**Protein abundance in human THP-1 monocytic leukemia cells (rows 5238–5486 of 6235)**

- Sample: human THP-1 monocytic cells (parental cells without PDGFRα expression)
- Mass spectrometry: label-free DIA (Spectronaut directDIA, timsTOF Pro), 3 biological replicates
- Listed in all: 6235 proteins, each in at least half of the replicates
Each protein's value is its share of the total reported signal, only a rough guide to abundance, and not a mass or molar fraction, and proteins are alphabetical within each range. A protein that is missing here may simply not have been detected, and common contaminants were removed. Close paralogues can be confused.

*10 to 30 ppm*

| Symbol | Accession |
| --- | --- |
| ADAM9 | Q13443 |
| AIDA | Q96BJ3 |
| ALG11 | Q2TAA5 |
| AMACR | Q9UHK6 |
| AMDHD2 | Q9Y303 |
| ANKRD50 | Q9ULJ7 |
| ANKRD52 | Q8NB46 |
| ANXA8 | P13928 |
| AP1G2 | O75843 |
| APOE | P02649 |
| ARB2A | Q8WUF8 |
| ARHGEF10L | Q9HCE6 |
| ARID4A | P29374 |
| ATF7 | P17544 |
| ATG2A | Q2TAZ0 |
| ATG2B | Q96BY7 |
| ATRN | O75882 |
| AURKA | O14965 |
| BACC1 | Q8IXM2 |
| BAIAP2 | Q9UQB8 |
| BCL10 | O95999 |
| BIRC2 | Q13490 |
| BLOC1S5 | Q8TDH9 |
| BRD9 | Q9H8M2 |
| BSDC1 | Q9NW68 |
| C2orf76 | Q3KRA6 |
| C5orf24 | Q7Z6I8 |
| C7orf25 | Q9BPX7 |
| CAMK1D | Q8IU85 |
| CAPN15 | O75808 |
| CASP2 | P42575 |
| CCDC174 | Q6PII3 |
| CCNC | P24863 |
| CCNH | P51946 |
| CCNT2 | O60583 |
| CCNY | Q8ND76 |
| CD101 | Q93033 |
| CD300A | Q9UGN4 |
| CD38 | P28907 |
| CD93 | Q9NPY3 |
| CDT1 | Q9H211 |
| CENPQ | Q7L2Z9 |
| CHCHD4 | Q8N4Q1 |
| CLEC16A | Q2KHT3 |
| CLN3 | Q13286 |
| CNNM4 | Q6P4Q7 |
| COQ8B | Q96D53 |
| CRTC3 | Q6UUV7 |
| CRYL1 | Q9Y2S2 |
| DAB2 | P98082 |
| DCAF6 | Q58WW2 |
| DCP2 | Q8IU60 |
| DDHD2 | O94830 |
| DDX11 | Q96FC9 |
| DHX57 | Q6P158 |
| DIPK2A | Q8NDZ4 |
| DMAC2L | Q99766 |
| DNAJB14 | Q8TBM8 |
| DOCK5 | Q9H7D0 |
| DSCC1 | Q9BVC3 |
| DTNA | Q9Y4J8 |
| DTNBP1 | Q96EV8 |
| DTWD1 | Q8N5C7 |
| EEF1AKMT2 | Q5JPI9 |
| EEIG2 | Q5T8I3 |
| EIF1AD | Q8N9N8 |
| EIF2AK4 | Q9P2K8 |
| EMSY | Q7Z589 |
| ENY2 | Q9NPA8 |
| EPHX2 | P34913 |
| ESCO2 | Q56NI9 |
| EXO5 | Q9H790 |
| FAHD1 | Q6P587 |
| FAM83H | Q6ZRV2 |
| FASTKD1 | Q53R41 |
| FBXO6 | Q9NRD1 |
| FBXO9 | Q9UK97 |
| FHIP2A | Q5W0V3 |
| FHL2 | Q14192 |
| FKBP7 | Q9Y680 |
| FLVCR1 | Q9Y5Y0 |
| FNDC3A | Q9Y2H6 |
| FOSL2 | P15408 |
| FXR2 | P51116 |
| FYCO1 | Q9BQS8 |
| GDAP1 | Q8TB36 |
| GIMAP1 | Q8WWP7 |
| GIMAP5 | Q96F15 |
| GINS1 | Q14691 |
| GLCCI1 | Q86VQ1 |
| GLRX | P35754 |
| GLRX5 | Q86SX6 |
| GLUD2 | P49448 |
| GPA33 | Q99795 |
| GRAMD1A | Q96CP6 |
| HDAC5 | Q9UQL6 |
| HELB | Q8NG08 |
| HERC5 | Q9UII4 |
| HERPUD1 | Q15011 |
| HK3 | P52790 |
| HYCC2 | Q8IXS8 |
| IFNGR1 | P15260 |
| IL16 | Q14005 |
| ITFG1 | Q8TB96 |
| JUND | P17535 |
| KCMF1 | Q9P0J7 |
| KCTD5 | Q9NXV2 |
| KDM5A | P29375 |
| KIF14 | Q15058 |
| KLHDC3 | Q9BQ90 |
| LARP4 | Q71RC2 |
| LENG1 | Q96BZ8 |
| LENG9 | Q96B70 |
| LPXN | O60711 |
| LRATD2 | Q96KN1 |
| LRRC8A | Q8IWT6 |
| MACO1 | Q8N5G2 |
| MALSU1 | Q96EH3 |
| MAP2K4 | P45985 |
| MAP3K1 | Q13233 |
| MAPK7 | Q13164 |
| MARF1 | Q9Y4F3 |
| MAU2 | Q9Y6X3 |
| MEAK7 | Q6P9B6 |
| MELTF | P08582 |
| METTL21A | Q8WXB1 |
| MICALL2 | Q8IY33 |
| MINPP1 | Q9UNW1 |
| MMAA | Q8IVH4 |
| MOCS3 | O95396 |
| MRPL32 | Q9BYC8 |
| MRPL49 | Q13405 |
| MTMR12 | Q9C0I1 |
| MYH10 | P35580 |
| MYO19 | Q96H55 |
| MYO5A | Q9Y4I1 |
| N4BP1 | O75113 |
| NAA16 | Q6N069 |
| NDE1 | Q9NXR1 |
| NEDD4L | Q96PU5 |
| NFATC1 | O95644 |
| NLRP3 | Q96P20 |
| NMT2 | O60551 |
| NOA1 | Q8NC60 |
| NOCT | Q9UK39 |
| NRBP2 | Q9NSY0 |
| OCIAD2 | Q56VL3 |
| OGFOD3 | Q6PK18 |
| P4HTM | Q9NXG6 |
| PALM | O75781 |
| PARS2 | Q7L3T8 |
| PBX2 | P40425 |
| PEX13 | Q92968 |
| PFDN4 | Q9NQP4 |
| PHF23 | Q9BUL5 |
| PIAS1 | O75925 |
| PIBF1 | Q8WXW3 |
| PIK3C2A | O00443 |
| PKN3 | Q6P5Z2 |
| PKNOX1 | P55347 |
| PMM1 | Q92871 |
| POLR3B | Q9NW08 |
| POLR3D | P05423 |
| POMP | Q9Y244 |
| PPFIBP2 | Q8ND30 |
| PRR11 | Q96HE9 |
| PTGR3 | Q8N4Q0 |
| PUS3 | Q9BZE2 |
| R3HCC1 | Q9Y3T6 |
| RAB12 | Q6IQ22 |
| RAB3A | P20336 |
| RAB3IL1 | Q8TBN0 |
| RABGEF1 | Q9UJ41 |
| RAPGEF6 | Q8TEU7 |
| RASSF1 | Q9NS23 |
| RELCH | Q9P260 |
| RIMS3 | Q9UJD0 |
| RIOK1 | Q9BRS2 |
| RIOK3 | O14730 |
| RIPK2 | O43353 |
| RNF146 | Q9NTX7 |
| SAMSN1 | Q9NSI8 |
| SCAP | Q12770 |
| SDK1 | Q7Z5N4 |
| SEC61G | P60059 |
| SELENON | Q9NZV5 |
| SETMAR | Q53H47 |
| SFMBT2 | Q5VUG0 |
| SIK3 | Q9Y2K2 |
| SIRT1 | Q96EB6 |
| SLC12A6 | Q9UHW9 |
| SLC26A6 | Q9BXS9 |
| SLC30A9 | Q6PML9 |
| SMARCAL1 | Q9NZC9 |
| SMARCD1 | Q96GM5 |
| SMPDL3A | Q92484 |
| SNRNP27 | Q8WVK2 |
| SOAT1 | P35610 |
| SPDL1 | Q96EA4 |
| SPG11 | Q96JI7 |
| SREK1IP1 | Q8N9Q2 |
| SRF | P11831 |
| STARD7 | Q9NQZ5 |
| STAT5B | P51692 |
| STK17B | O94768 |
| SURF2 | Q15527 |
| SYNJ2 | O15056 |
| TBC1D1 | Q86TI0 |
| TBC1D20 | Q96BZ9 |
| TBC1D22B | Q9NU19 |
| TBPL1 | P62380 |
| TENT2 | Q6PIY7 |
| TENT4B | Q8NDF8 |
| TENT5A | Q96IP4 |
| TGFBI | Q15582 |
| TGS1 | Q96RS0 |
| THNSL1 | Q8IYQ7 |
| TJP2 | Q9UDY2 |
| TMEM131 | Q92545 |
| TMEM131L | A2VDJ0 |
| TMEM223 | A0PJW6 |
| TMEM259 | Q4ZIN3 |
| TMEM68 | Q96MH6 |
| TMUB2 | Q71RG4 |
| TOR2A | Q5JU69 |
| TRAPPC10 | P48553 |
| TRIM27 | P14373 |
| TRIM38 | O00635 |
| TRMT10A | Q8TBZ6 |
| TRMT61A | Q96FX7 |
| TSEN54 | Q7Z6J9 |
| TSPYL1 | Q9H0U9 |
| USF1 | P22415 |
| UXT | Q9UBK9 |
| VPS50 | Q96JG6 |
| VWA8 | A3KMH1 |
| WDR20 | Q8TBZ3 |
| XIAP | P98170 |
| XRCC3 | O43542 |
| YPEL5 | P62699 |
| ZBTB11 | O95625 |
| ZBTB33 | Q86T24 |
| ZFP90 | Q8TF47 |
| ZFYVE16 | Q7Z3T8 |
| ZNF106 | Q9H2Y7 |
| ZNF281 | Q9Y2X9 |
| ZNF438 | Q7Z4V0 |
| ZNF670 | Q9BS34 |
| ZNFX1 | Q9P2E3 |